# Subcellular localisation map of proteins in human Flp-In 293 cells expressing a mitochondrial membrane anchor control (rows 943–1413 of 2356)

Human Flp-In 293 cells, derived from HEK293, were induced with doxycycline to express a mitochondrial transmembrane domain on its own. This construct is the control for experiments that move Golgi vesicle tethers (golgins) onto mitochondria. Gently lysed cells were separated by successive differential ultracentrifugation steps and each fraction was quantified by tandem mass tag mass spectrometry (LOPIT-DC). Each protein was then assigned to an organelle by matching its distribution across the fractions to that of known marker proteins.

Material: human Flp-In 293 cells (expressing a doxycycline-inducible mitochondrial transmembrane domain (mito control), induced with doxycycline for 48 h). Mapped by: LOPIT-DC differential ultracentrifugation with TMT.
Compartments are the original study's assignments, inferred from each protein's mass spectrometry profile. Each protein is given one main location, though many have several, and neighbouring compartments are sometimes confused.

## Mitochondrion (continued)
gene_name	description	note
GTPBP6	Putative GTP-binding protein 6	
GTPBP8	GTP-binding protein 8	
GUF1	Translation factor GUF1, mitochondrial	
GUK1	Guanylate kinase	
HADH	Hydroxyacyl-coenzyme A dehydrogenase, mitochondrial	
HADHA	Trifunctional enzyme subunit alpha, mitochondrial	
HADHB	Trifunctional enzyme subunit beta, mitochondrial	
HARS2	Histidine--tRNA ligase, mitochondrial	
HAX1	HCLS1-associated protein X-1	
HCCS	Holocytochrome c-type synthase	
HDHD3	Haloacid dehalogenase-like hydrolase domain-containing protein 3	
HDHD5	Haloacid dehalogenase-like hydrolase domain-containing 5	
HEBP1	Heme-binding protein 1	UniProt's location: cytoplasm
HIBADH	3-hydroxyisobutyrate dehydrogenase, mitochondrial	
HIBCH	3-hydroxyisobutyryl-CoA hydrolase, mitochondrial	
HIGD2A	HIG1 domain family member 2A, mitochondrial	
HINT2	Adenosine 5'-monophosphoramidase HINT2	
HMGCL	Hydroxymethylglutaryl-CoA lyase, mitochondrial	
HSCB	Iron-sulfur cluster co-chaperone protein HscB	
HSD17B8	(3R)-3-hydroxyacyl-CoA dehydrogenase	
HSDL1	Inactive hydroxysteroid dehydrogenase-like protein 1	
HSDL2	Hydroxysteroid dehydrogenase-like protein 2	
HSPE1	10 kDa heat shock protein, mitochondrial	
HTRA2	Serine protease HTRA2, mitochondrial	
IARS2	Isoleucine--tRNA ligase, mitochondrial	
IBA57	Iron-sulfur cluster assembly factor IBA57, mitochondrial	
IDH2	Isocitrate dehydrogenase [NADP], mitochondrial	
IDH3A	Isocitrate dehydrogenase [NAD] subunit alpha, mitochondrial	
IDH3B	Isocitrate dehydrogenase [NAD] subunit beta, mitochondrial	
IDH3G	Isocitrate dehydrogenase [NAD] subunit gamma, mitochondrial	
ISCA1	Iron-sulfur cluster assembly 1 homolog, mitochondrial	
ISCA2	Iron-sulfur cluster assembly 2 homolog, mitochondrial	
ISCU	Iron-sulfur cluster assembly enzyme ISCU	
ISOC2	Isochorismatase domain-containing protein 2	UniProt's location: cytoplasm and nucleus
IVD	Isovaleryl-CoA dehydrogenase, mitochondrial	
JCAD	Junctional cadherin 5-associated protein	UniProt's location: cell junction and adherens junction
KGD4	Alpha-ketoglutarate dehydrogenase component 4	
KIAA1191	Putative monooxygenase p33MONOX	UniProt's location: cytoplasm
KYAT3	Kynurenine--oxoglutarate transaminase 3	
L2HGDH	L-2-hydroxyglutarate dehydrogenase, mitochondrial	
LACTB	Serine beta-lactamase-like protein LACTB, mitochondrial	
LAP3	Cytosol aminopeptidase	UniProt's location: cytoplasm
LARS2	Leucine--tRNA ligase, mitochondrial	
LETM1	Mitochondrial proton/calcium exchanger protein	
LETMD1	LETM1 domain-containing protein 1	
LYPLAL1	Lysophospholipase-like protein 1	UniProt's location: cytoplasm and cytosol
LYRM2	LYR motif-containing protein 2	
LYRM4	LYR motif-containing protein 4	
LYRM7	Complex III assembly factor LYRM7	
MACROD1	ADP-ribose glycohydrolase MACROD1	UniProt's location: nucleus
MAIP1	m-AAA protease-interacting protein 1, mitochondrial	
MALSU1	Mitochondrial assembly of ribosomal large subunit protein 1	
MAOA	Amine oxidase [flavin-containing] A	
MARS2	Methionine--tRNA ligase, mitochondrial	
MAVS	Mitochondrial antiviral-signaling protein	
MCAT	Malonyl-CoA-acyl carrier protein transacylase, mitochondrial	
MCU	Calcium uniporter protein, mitochondrial	
MCUB	Calcium uniporter regulatory subunit MCUb, mitochondrial	
MCUR1	Mitochondrial calcium uniporter regulator 1	
MDH2	Malate dehydrogenase, mitochondrial	
ME2	NAD-dependent malic enzyme, mitochondrial	
MECR	Enoyl-[acyl-carrier-protein] reductase, mitochondrial	
METAP1D	Methionine aminopeptidase 1D, mitochondrial	
METTL15	12S rRNA N(4)-cytidine methyltransferase METTL15	
METTL17	Ribosome assembly protein METTL17, mitochondrial	
METTL8	tRNA N(3)-cytidine methyltransferase METTL8, mitochondrial	
MFN1	Mitofusin-1	
MFN2	Mitofusin-2	
MGARP	Protein MGARP	
MGME1	Mitochondrial genome maintenance exonuclease 1	
MGST3	Glutathione S-transferase 3, mitochondrial	
MICOS13	MICOS complex subunit MIC13	
MICU1	Calcium uptake protein 1, mitochondrial	
MICU2	Calcium uptake protein 2, mitochondrial	
MIEF1	Mitochondrial ribosome and complex I assembly factor AltMIEF1	
MIGA1	Mitoguardin 1	
MIPEP	Mitochondrial intermediate peptidase	
MIX23	Protein MIX23	
MLYCD	Malonyl-CoA decarboxylase, mitochondrial	
MMAB	Corrinoid adenosyltransferase MMAB	
MMUT	Methylmalonyl-CoA mutase, mitochondrial	
MOCS1	Molybdenum cofactor biosynthesis protein 1	
MPC2	Mitochondrial pyruvate carrier 2	
MPST	3-mercaptopyruvate sulfurtransferase	
MPV17L2	Mpv17-like protein 2	
MRM2	rRNA methyltransferase 2, mitochondrial	
MRM3	rRNA methyltransferase 3, mitochondrial	
MRPL1	Large ribosomal subunit protein uL1m	
MRPL10	Large ribosomal subunit protein uL10m	
MRPL11	Large ribosomal subunit protein uL11m	
MRPL13	Large ribosomal subunit protein uL13m	
MRPL14	Large ribosomal subunit protein uL14m	
MRPL15	Large ribosomal subunit protein uL15m	
MRPL16	Large ribosomal subunit protein uL16m	
MRPL17	Large ribosomal subunit protein bL17m	
MRPL18	Large ribosomal subunit protein uL18m	
MRPL19	Large ribosomal subunit protein bL19m	
MRPL2	Large ribosomal subunit protein uL2m	
MRPL20	Large ribosomal subunit protein bL20m	
MRPL21	Large ribosomal subunit protein bL21m	
MRPL22	Large ribosomal subunit protein uL22m	
MRPL23	Large ribosomal subunit protein uL23m	
MRPL24	Large ribosomal subunit protein uL24m	
MRPL27	Large ribosomal subunit protein bL27m	
MRPL28	Large ribosomal subunit protein bL28m	
MRPL3	Large ribosomal subunit protein uL3m	
MRPL30	Large ribosomal subunit protein uL30m	
MRPL32	Large ribosomal subunit protein bL32m	
MRPL33	Large ribosomal subunit protein bL33m	
MRPL37	Large ribosomal subunit protein mL37	
MRPL38	Large ribosomal subunit protein mL38	
MRPL39	Large ribosomal subunit protein mL39	
MRPL4	Large ribosomal subunit protein uL4m	
MRPL40	Large ribosomal subunit protein mL40	
MRPL41	Large ribosomal subunit protein mL41	
MRPL42	Large ribosomal subunit protein mL42	
MRPL43	Large ribosomal subunit protein mL43	
MRPL44	Large ribosomal subunit protein mL44	
MRPL45	Large ribosomal subunit protein mL45	
MRPL46	Large ribosomal subunit protein mL46	
MRPL47	Large ribosomal subunit protein uL29m	
MRPL48	Large ribosomal subunit protein mL48	
MRPL49	Large ribosomal subunit protein mL49	
MRPL50	Large ribosomal subunit protein mL50	
MRPL51	Large ribosomal subunit protein mL51	
MRPL52	Large ribosomal subunit protein mL52	
MRPL53	Large ribosomal subunit protein mL53	
MRPL55	Large ribosomal subunit protein mL55	
MRPL57	Large ribosomal subunit protein mL63	
MRPL58	Large ribosomal subunit protein mL62	
MRPL9	Large ribosomal subunit protein bL9m	
MRPS10	Small ribosomal subunit protein uS10m	
MRPS11	Small ribosomal subunit protein uS11m	
MRPS12	Small ribosomal subunit protein uS12m	
MRPS14	Small ribosomal subunit protein uS14m	
MRPS15	Small ribosomal subunit protein uS15m	
MRPS16	Small ribosomal subunit protein bS16m	
MRPS17	Small ribosomal subunit protein uS17m	
MRPS18A	Large ribosomal subunit protein mL66	
MRPS18B	Small ribosomal subunit protein mS40	
MRPS18C	Small ribosomal subunit protein bS18m	
MRPS2	Small ribosomal subunit protein uS2m	
MRPS21	Small ribosomal subunit protein bS21m	
MRPS22	Small ribosomal subunit protein mS22	
MRPS23	Small ribosomal subunit protein mS23	
MRPS24	Small ribosomal subunit protein uS3m	
MRPS25	Small ribosomal subunit protein mS25	
MRPS26	Small ribosomal subunit protein mS26	
MRPS27	Small ribosomal subunit protein mS27	
MRPS28	Small ribosomal subunit protein bS1m	
MRPS30	Large ribosomal subunit protein mL65	
MRPS31	Small ribosomal subunit protein mS31	
MRPS33	Small ribosomal subunit protein mS33	
MRPS34	Small ribosomal subunit protein mS34	
MRPS35	Small ribosomal subunit protein mS35	
MRPS5	Small ribosomal subunit protein uS5m	
MRPS6	Small ribosomal subunit protein bS6m	
MRPS7	Small ribosomal subunit protein uS7m	
MRPS9	Small ribosomal subunit protein uS9m	
MRRF	Ribosome-recycling factor, mitochondrial	
MRS2	Magnesium transporter MRS2 homolog, mitochondrial	
MSRB2	Methionine-R-sulfoxide reductase B2, mitochondrial	
MT-ATP6	ATP synthase F(0) complex subunit a	
MT-ATP8	ATP synthase F(0) complex subunit 8	
MT-CO2	Cytochrome c oxidase subunit 2	
MT-ND5	NADH-ubiquinone oxidoreductase chain 5	
MTCH1	Mitochondrial carrier homolog 1	
MTCH2	Mitochondrial carrier homolog 2	
MTERF3	Transcription termination factor 3, mitochondrial	
MTERF4	Transcription termination factor 4, mitochondrial	
MTFMT	Methionyl-tRNA formyltransferase, mitochondrial	
MTFP1	Mitochondrial fission process protein 1	
MTFR1	Mitochondrial fission regulator 1	
MTFR1L	Mitochondrial fission regulator 1-like	
MTG1	Mitochondrial ribosome-associated GTPase 1	
MTG2	Mitochondrial ribosome-associated GTPase 2	
MTHFD2	Bifunctional methylenetetrahydrofolate dehydrogenase/cyclohydrolase, mitochondrial	
MTIF2	Translation initiation factor IF-2, mitochondrial	
MTIF3	Translation initiation factor IF-3, mitochondrial	
MTNAP1	Mitochondrial nucleoid-associated protein 1	
MTO1	5-taurinomethyluridine-[tRNA] synthase subunit MTO1, mitochondrial	
MTPAP	Poly(A) RNA polymerase, mitochondrial	
MTRF1	Peptide chain release factor 1, mitochondrial	
MTRF1L	Peptide chain release factor 1-like, mitochondrial	
MTX1	Metaxin-1	
MTX2	Metaxin-2	
MTX3	Metaxin-3	
MUL1	Mitochondrial ubiquitin ligase activator of NFKB 1	
MYO19	Unconventional myosin-XIX	
NADK2	NAD kinase 2, mitochondrial	
NARS2	Asparaginyl-tRNA synthetase	
NDUFA10	NADH dehydrogenase [ubiquinone] 1 alpha subcomplex subunit 10, mitochondrial	
NDUFA11	NADH dehydrogenase [ubiquinone] 1 alpha subcomplex subunit 11	
NDUFA12	NADH dehydrogenase [ubiquinone] 1 alpha subcomplex subunit 12	
NDUFA13	NADH dehydrogenase [ubiquinone] 1 alpha subcomplex subunit 13	
NDUFA2	NADH dehydrogenase [ubiquinone] 1 alpha subcomplex subunit 2	
NDUFA3	NADH dehydrogenase [ubiquinone] 1 alpha subcomplex subunit 3	
NDUFA4	Cytochrome c oxidase subunit NDUFA4	
NDUFA5	NADH dehydrogenase [ubiquinone] 1 alpha subcomplex subunit 5	
NDUFA6	NADH dehydrogenase [ubiquinone] 1 alpha subcomplex subunit 6	
NDUFA7	NADH dehydrogenase [ubiquinone] 1 alpha subcomplex subunit 7	
NDUFA8	NADH dehydrogenase [ubiquinone] 1 alpha subcomplex subunit 8	
NDUFA9	NADH dehydrogenase [ubiquinone] 1 alpha subcomplex subunit 9, mitochondrial	
NDUFAB1	Acyl carrier protein, mitochondrial	
NDUFAF1	Complex I intermediate-associated protein 30, mitochondrial	
NDUFAF2	NADH dehydrogenase [ubiquinone] 1 alpha subcomplex assembly factor 2	
NDUFAF3	NADH dehydrogenase [ubiquinone] 1 alpha subcomplex assembly factor 3	
NDUFAF4	NADH dehydrogenase [ubiquinone] 1 alpha subcomplex assembly factor 4	
NDUFAF5	Arginine-hydroxylase NDUFAF5, mitochondrial	
NDUFAF7	Protein arginine methyltransferase NDUFAF7, mitochondrial	
NDUFB1	NADH dehydrogenase [ubiquinone] 1 beta subcomplex subunit 1	
NDUFB10	NADH dehydrogenase [ubiquinone] 1 beta subcomplex subunit 10	
NDUFB11	NADH dehydrogenase [ubiquinone] 1 beta subcomplex subunit 11, mitochondrial	
NDUFB3	NADH dehydrogenase [ubiquinone] 1 beta subcomplex subunit 3	
NDUFB4	NADH dehydrogenase [ubiquinone] 1 beta subcomplex subunit 4	
NDUFB5	NADH dehydrogenase [ubiquinone] 1 beta subcomplex subunit 5, mitochondrial	
NDUFB6	NADH dehydrogenase [ubiquinone] 1 beta subcomplex subunit 6	
NDUFB7	NADH dehydrogenase [ubiquinone] 1 beta subcomplex subunit 7	
NDUFB8	NADH dehydrogenase [ubiquinone] 1 beta subcomplex subunit 8, mitochondrial	
NDUFB9	NADH dehydrogenase [ubiquinone] 1 beta subcomplex subunit 9	
NDUFC1	NADH dehydrogenase [ubiquinone] 1 subunit C1, mitochondrial	
NDUFC2	NADH dehydrogenase [ubiquinone] 1 subunit C2	
NDUFS1	NADH-ubiquinone oxidoreductase 75 kDa subunit, mitochondrial	
NDUFS2	NADH dehydrogenase [ubiquinone] iron-sulfur protein 2, mitochondrial	
NDUFS3	NADH dehydrogenase [ubiquinone] iron-sulfur protein 3, mitochondrial	
NDUFS4	NADH dehydrogenase [ubiquinone] iron-sulfur protein 4, mitochondrial	
NDUFS5	NADH dehydrogenase [ubiquinone] iron-sulfur protein 5	
NDUFS6	NADH dehydrogenase [ubiquinone] iron-sulfur protein 6, mitochondrial	
NDUFS7	NADH dehydrogenase [ubiquinone] iron-sulfur protein 7, mitochondrial	
NDUFS8	NADH dehydrogenase [ubiquinone] iron-sulfur protein 8, mitochondrial	
NDUFV1	NADH dehydrogenase [ubiquinone] flavoprotein 1, mitochondrial	
NDUFV2	NADH dehydrogenase [ubiquinone] flavoprotein 2, mitochondrial	
NDUFV3	NADH dehydrogenase [ubiquinone] flavoprotein 3, mitochondrial	
NFS1	Cysteine desulfurase	
NFU1	NFU1 iron-sulfur cluster scaffold homolog, mitochondrial	
NGRN	Neugrin	
NIPSNAP1	Protein NipSnap homolog 1	
NIPSNAP2	Protein NipSnap homolog 2	
NIPSNAP3A	Protein NipSnap homolog 3A	UniProt's location: cytoplasm and cytosol
NLN	Neurolysin, mitochondrial	
NLRX1	NLR family member X1	
NME3	Nucleoside diphosphate kinase 3	
NME4	Nucleoside diphosphate kinase, mitochondrial	
NME6	Nucleoside diphosphate kinase 6	
NNT	NAD(P) transhydrogenase, mitochondrial	
NOA1	Nitric oxide-associated protein 1	
NSUN4	5-cytosine rRNA methyltransferase NSUN4	
NT5C3A	Cytosolic 5'-nucleotidase 3A	UniProt's location: cytoplasm and endoplasmic reticulum
NT5DC2	5'-nucleotidase domain-containing protein 2	UniProt's location: cytoplasm
NT5DC3	5'-nucleotidase domain-containing protein 3	
NUBPL	Iron-sulfur cluster transfer protein NUBPL	
NUDT8	Mitochondrial coenzyme A diphosphatase NUDT8	
NUDT9	ADP-ribose pyrophosphatase, mitochondrial	
OAT	Ornithine aminotransferase, mitochondrial	
OCIAD1	OCIA domain-containing protein 1	UniProt's location: endosome
OCIAD2	OCIA domain-containing protein 2	
OGDH	2-oxoglutarate dehydrogenase complex component E1	
OGDHL	2-oxoglutarate dehydrogenase-like, mitochondrial	
OMA1	Metalloendopeptidase OMA1, mitochondrial	
OPA1	Dynamin-like GTPase OPA1, mitochondrial	
OPA3	Optic atrophy 3 protein	
OXA1L	Mitochondrial inner membrane protein OXA1L	
OXCT1	Succinyl-CoA:3-ketoacid coenzyme A transferase 1, mitochondrial	
OXNAD1	Oxidoreductase NAD-binding domain-containing protein 1	
OXSM	3-oxoacyl-[acyl-carrier-protein] synthase, mitochondrial	
PAM16	Mitochondrial import inner membrane translocase subunit TIM16	
PARL	Presenilin-associated rhomboid-like protein, mitochondrial	
PARS2	Probable proline--tRNA ligase, mitochondrial	
PC	Pyruvate carboxylase, mitochondrial	
PCK2	Phosphoenolpyruvate carboxykinase [GTP], mitochondrial	
PDE12	2',5'-phosphodiesterase 12	
PDF	Peptide deformylase, mitochondrial	
PDHA1	Pyruvate dehydrogenase E1 component subunit alpha, somatic form, mitochondrial	
PDHB	Pyruvate dehydrogenase E1 component subunit beta, mitochondrial	
PDHX	Pyruvate dehydrogenase protein X component, mitochondrial	
PDK1	[Pyruvate dehydrogenase (acetyl-transferring)] kinase isozyme 1, mitochondrial	
PDK2	[Pyruvate dehydrogenase (acetyl-transferring)] kinase isozyme 2, mitochondrial	
PDK3	[Pyruvate dehydrogenase (acetyl-transferring)] kinase isozyme 3, mitochondrial	
PDPR	Pyruvate dehydrogenase phosphatase regulatory subunit, mitochondrial	
PDSS1	All trans-polyprenyl-diphosphate synthase PDSS1	
PDSS2	All trans-polyprenyl-diphosphate synthase PDSS2	
PISD	Phosphatidylserine decarboxylase proenzyme, mitochondrial	
PITRM1	Presequence protease, mitochondrial	
PLGRKT	Plasminogen receptor (KT)	UniProt's location: cell membrane
PMPCA	Mitochondrial-processing peptidase subunit alpha	
PMPCB	Mitochondrial-processing peptidase subunit beta	
PNPT1	Polyribonucleotide nucleotidyltransferase 1, mitochondrial	
POLDIP2	Polymerase delta-interacting protein 2	
POLG	DNA polymerase subunit gamma-1	
POLG2	DNA polymerase subunit gamma-2	
POLRMT	DNA-directed RNA polymerase, mitochondrial	
PPA2	Inorganic pyrophosphatase 2, mitochondrial	
PPIF	Peptidyl-prolyl cis-trans isomerase F, mitochondrial	
PPOX	Protoporphyrinogen oxidase	
PRDX5	Peroxiredoxin-5, mitochondrial	
PREPL	Prolyl endopeptidase-like	UniProt's location: cytoplasm and cytosol
PRORP	Mitochondrial ribonuclease P catalytic subunit	
PTCD1	Pentatricopeptide repeat-containing protein 1, mitochondrial	
PTCD2	Pentatricopeptide repeat-containing protein 2, mitochondrial	
PTCD3	Small ribosomal subunit protein mS39	
PTGES2	Prostaglandin E synthase 2	UniProt's location: Golgi and cytoplasm
PTPMT1	Phosphatidylglycerophosphatase and protein-tyrosine phosphatase 1	
PUS1	Pseudouridylate synthase 1 homolog	
PYCR1	Pyrroline-5-carboxylate reductase 1, mitochondrial	
PYCR2	Pyrroline-5-carboxylate reductase 2	
QRSL1	Glutamyl-tRNA(Gln) amidotransferase subunit A, mitochondrial	
RARS2	Probable arginine--tRNA ligase, mitochondrial	
RBFA	Putative ribosome-binding factor A, mitochondrial	
RCC1L	RCC1-like G exchanging factor-like protein	
RDH13	Retinol dehydrogenase 13	
RHOT1	Mitochondrial Rho GTPase 1	
RHOT2	Mitochondrial Rho GTPase 2	
RIDA	2-iminobutanoate/2-iminopropanoate deaminase	
RMDN1	Regulator of microtubule dynamics protein 1	UniProt's location: cytoplasm and cytoskeleton
RMDN3	Regulator of microtubule dynamics protein 3	
RMND1	Required for meiotic nuclear division protein 1 homolog	
ROMO1	Reactive oxygen species modulator 1	
RPUSD3	Mitochondrial mRNA pseudouridine synthase RPUSD3	
RPUSD4	Pseudouridylate synthase RPUSD4, mitochondrial	
RSAD1	Radical S-adenosyl methionine domain-containing protein 1, mitochondrial	
RTN4IP1	NAD(P)H oxidoreductase RTN4IP1, mitochondrial	
SAMM50	Sorting and assembly machinery component 50 homolog	
SARS2	Serine--tRNA ligase, mitochondrial	
SCO1	Protein SCO1 homolog, mitochondrial	
SCO2	Protein SCO2 homolog, mitochondrial	
SDHA	Succinate dehydrogenase [ubiquinone] flavoprotein subunit, mitochondrial	
SDHAF3	Succinate dehydrogenase assembly factor 3, mitochondrial	
SDHB	Succinate dehydrogenase [ubiquinone] iron-sulfur subunit, mitochondrial	
SDHC	Succinate dehydrogenase cytochrome b560 subunit, mitochondrial	
SDR39U1	Epimerase family protein SDR39U1	
SFXN1	Sideroflexin-1	
SFXN2	Sideroflexin-2	
SFXN3	Sideroflexin-3	
SFXN4	Sideroflexin-4	
SIRT5	NAD-dependent protein deacylase sirtuin-5, mitochondrial	
SLC25A1	Tricarboxylate transport protein, mitochondrial	
SLC25A10	Mitochondrial dicarboxylate carrier	
SLC25A11	Mitochondrial 2-oxoglutarate/malate carrier protein	
SLC25A12	Electrogenic aspartate/glutamate antiporter SLC25A12, mitochondrial	
SLC25A15	Mitochondrial ornithine transporter 1	
SLC25A19	Mitochondrial thiamine pyrophosphate carrier	
SLC25A20	Mitochondrial carnitine/acylcarnitine carrier protein	
SLC25A21	Mitochondrial 2-oxodicarboxylate carrier	
SLC25A22	Mitochondrial glutamate carrier 1	
SLC25A24	Mitochondrial adenyl nucleotide antiporter SLC25A24	
SLC25A25	Mitochondrial adenyl nucleotide antiporter SLC25A25	
SLC25A32	Solute carrier family 25 member 32	
SLC25A33	Solute carrier family 25 member 33	
SLC25A46	Mitochondrial outer membrane protein SLC25A46	
SLC30A9	Proton-coupled zinc antiporter SLC30A9, mitochondrial	
SLC35A4	SLC35A4 upstream open reading frame protein	
SMIM20	Small integral membrane protein 20	
SMIM26	Small integral membrane protein 26	
SOD2	Superoxide dismutase [Mn], mitochondrial	
SPG7	Mitochondrial inner membrane m-AAA protease component paraplegin	
SPRYD4	SPRY domain-containing protein 4	
SQOR	Sulfide:quinone oxidoreductase, mitochondrial	
SSBP1	Single-stranded DNA-binding protein, mitochondrial	
STARD7	StAR-related lipid transfer protein 7, mitochondrial	
STOML2	Stomatin-like protein 2, mitochondrial	
SUCLA2	Succinate--CoA ligase [ADP-forming] subunit beta, mitochondrial	
SUCLG1	Succinate--CoA ligase [ADP/GDP-forming] subunit alpha, mitochondrial	
SUCLG2	Succinate--CoA ligase [GDP-forming] subunit beta, mitochondrial	
SUOX	Sulfite oxidase, mitochondrial	
SUPV3L1	ATP-dependent RNA helicase SUPV3L1, mitochondrial	
SURF1	Surfeit locus protein 1	
SYNJ2BP	Synaptojanin-2-binding protein	
TACO1	Translational activator of cytochrome c oxidase 1	
TAMM41	Phosphatidate cytidylyltransferase, mitochondrial	
TARS2	Threonine--tRNA ligase, mitochondrial	
TBRG4	FAST kinase domain-containing protein 4	
TDRKH	Tudor and KH domain-containing protein	
TEFM	Transcription elongation factor, mitochondrial	
TFAM	Transcription factor A, mitochondrial	
TFB1M	Dimethyladenosine transferase 1, mitochondrial	
TFB2M	Dimethyladenosine transferase 2, mitochondrial	
THEM4	Acyl-coenzyme A thioesterase THEM4	
THNSL1	Threonine synthase-like 1	
TIMM10	Mitochondrial import inner membrane translocase subunit Tim10	
TIMM10B	Mitochondrial import inner membrane translocase subunit Tim10 B	
TIMM13	Mitochondrial import inner membrane translocase subunit Tim13	
TIMM17A	Mitochondrial import inner membrane translocase subunit Tim17-A	
TIMM17B	Mitochondrial import inner membrane translocase subunit Tim17-B	
TIMM21	Mitochondrial import inner membrane translocase subunit Tim21	
TIMM22	Mitochondrial import inner membrane translocase subunit Tim22	
TIMM23	Mitochondrial import inner membrane translocase subunit Tim23	
TIMM29	Mitochondrial import inner membrane translocase subunit Tim29	
TIMM44	Mitochondrial import inner membrane translocase subunit TIM44	
TIMM50	Mitochondrial import inner membrane translocase subunit TIM50	
TIMM8A	Mitochondrial import inner membrane translocase subunit Tim8 A	
TIMM8B	Mitochondrial import inner membrane translocase subunit Tim8 B	
TIMM9	Mitochondrial import inner membrane translocase subunit Tim9	
TIMMDC1	Complex I assembly factor TIMMDC1, mitochondrial	
TMEM11	Transmembrane protein 11, mitochondrial	
TMEM126A	Transmembrane protein 126A	
TMEM126B	Complex I assembly factor TMEM126B, mitochondrial	
TMEM223	Transmembrane protein 223	
TMEM242	Transmembrane protein 242	
TMEM65	Transmembrane protein 65	
TMEM70	Transmembrane protein 70, mitochondrial	
TMLHE	Trimethyllysine dioxygenase, mitochondrial	
TOMM20	Mitochondrial import receptor subunit TOM20 homolog	
TOMM22	Mitochondrial import receptor subunit TOM22 homolog	
TOMM40	Mitochondrial import receptor subunit TOM40 homolog	
TOMM40L	Mitochondrial import receptor subunit TOM40B	
TOMM6	Mitochondrial import receptor subunit TOM6 homolog	
TOMM7	Mitochondrial import receptor subunit TOM7 homolog	
TOMM70	Mitochondrial import receptor subunit TOM70	
TRABD	TraB domain-containing protein	
TRAP1	Heat shock protein 75 kDa, mitochondrial	
TRIAP1	TP53-regulated inhibitor of apoptosis 1	
TRMT10C	tRNA methyltransferase 10 homolog C	
TRMU	Mitochondrial tRNA-specific 2-thiouridylase 1	
TRNT1	CCA tRNA nucleotidyltransferase 1, mitochondrial	
TRUB2	Pseudouridylate synthase TRUB2, mitochondrial	
TSFM	Elongation factor Ts, mitochondrial	
TST	Thiosulfate sulfurtransferase	
TTC19	Tetratricopeptide repeat protein 19, mitochondrial	
TUFM	Elongation factor Tu, mitochondrial	
TWNK	Twinkle mtDNA helicase	
TXN2	Thioredoxin, mitochondrial	
TXNRD2	Thioredoxin reductase 2, mitochondrial	
UQCC1	Ubiquinol-cytochrome c reductase complex assembly factor 1	
UQCC2	Ubiquinol-cytochrome c reductase complex assembly factor 2	
UQCC4	Ubiquinol-cytochrome c reductase complex assembly factor 4	
UQCC6	Ubiquinol-cytochrome c reductase complex assembly factor 6	
UQCR10	Cytochrome b-c1 complex subunit 9	
UQCR11	Cytochrome b-c1 complex subunit 10	
UQCRB	Cytochrome b-c1 complex subunit 7	
UQCRC1	Cytochrome b-c1 complex subunit 1, mitochondrial	
UQCRC2	Cytochrome b-c1 complex subunit 2, mitochondrial	
UQCRFS1	Cytochrome b-c1 complex subunit Rieske, mitochondrial	
UQCRH	Cytochrome b-c1 complex subunit 6, mitochondrial	
UQCRQ	Cytochrome b-c1 complex subunit 8	
USP30	Ubiquitin carboxyl-terminal hydrolase 30	
VARS2	Valine--tRNA ligase, mitochondrial	
VDAC1	Non-selective voltage-gated ion channel VDAC1	
VDAC2	Non-selective voltage-gated ion channel VDAC2	
VDAC3	Non-selective voltage-gated ion channel VDAC3	
VWA8	von Willebrand factor A domain-containing protein 8	
WARS2	Tryptophan--tRNA ligase, mitochondrial	
XPNPEP3	Xaa-Pro aminopeptidase 3	
YARS2	Tyrosine--tRNA ligase, mitochondrial	
YBEY	Endoribonuclease YbeY	UniProt's location: nucleus
YME1L1	ATP-dependent zinc metalloprotease YME1L1	

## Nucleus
gene	description	note
AATF	Protein AATF	
ABT1	Activator of basal transcription 1	
ACTR8	Actin-related protein 8	
ADAR	Double-stranded RNA-specific adenosine deaminase	
AFG2A	ATPase family gene 2 protein homolog A	UniProt's location: cytoplasm and mitochondrion
AFG2B	ATPase family gene 2 protein homolog B	
AIRIM	AFG2-interacting ribosome maturation factor	
AKAP17A	A-kinase anchor protein 17A	
AKAP8	A-kinase anchor protein 8	
ALKBH5	RNA demethylase ALKBH5	
ANAPC10	Anaphase-promoting complex subunit 10	
ANAPC7	Anaphase-promoting complex subunit 7	
AP4M1	AP-4 complex subunit mu-1	UniProt's location: Golgi and early endosome
AP5Z1	AP-5 complex subunit zeta-1	
API5	Apoptosis inhibitor 5	
APOBEC3C	DNA dC->dU-editing enzyme APOBEC-3C	
APTX	Aprataxin	
AQR	RNA helicase aquarius	
ARFGAP2	ADP-ribosylation factor GTPase-activating protein 2	UniProt's location: cytoplasm and Golgi
ARHGAP35	Rho GTPase-activating protein 35	
ARHGAP5	Rho GTPase-activating protein 5	UniProt's location: cytoplasm and cell membrane
ARHGEF18	Rho guanine nucleotide exchange factor 18	UniProt's location: cytoplasm and cytoskeleton
ARHGEF5	Rho guanine nucleotide exchange factor 5	
ARL14EP	ARL14 effector protein	UniProt's location: cytoplasm
ARNT	Aryl hydrocarbon receptor nuclear translocator	
ATF7IP	Activating transcription factor 7-interacting protein 1	